**Cricetulus griseus I79_022164, Guided entry of tail-anchored proteins factor 1**

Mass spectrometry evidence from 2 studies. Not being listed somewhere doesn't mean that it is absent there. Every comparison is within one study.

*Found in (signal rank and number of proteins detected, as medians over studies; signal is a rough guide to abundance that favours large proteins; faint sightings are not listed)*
- CHO-K1GS cells: no. 2500 of 4700 (1 study)
- CHO-K1 cells: no. 3600 of 5500 (1 study)

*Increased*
- stationary phase (168 h) vs exponential growth phase (96 h), in non-antibody-producing CHO-K1GS cells grown in shake-flask culture: 1.6× (n=4)